Mus musculus Cyclic AMP-responsive element-binding protein 3-like protein 1 (Creb3l1)

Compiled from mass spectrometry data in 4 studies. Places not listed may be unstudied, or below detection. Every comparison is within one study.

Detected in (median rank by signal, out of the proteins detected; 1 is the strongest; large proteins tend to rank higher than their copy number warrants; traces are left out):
large intestine: no. 5000 of 7300 (1 study)

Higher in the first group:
wild-type Citrobacter rodentium infection vs uninfected, in intestinal epithelial cells isolated from the colon of mice: 1.4x (n=2)

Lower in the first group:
IgE and IL-33 vs untreated, in cultured primary mouse mast cells: 1.6x (n=4)

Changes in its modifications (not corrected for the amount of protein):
S244 phosphorylation (Q9Z125): HBSS starvation (1 h) vs fed DMEM, in ULK1-re-expressing cells, in ULK1/ULK2 double knockout mouse embryonic fibroblasts: 2.7x lower (n=5)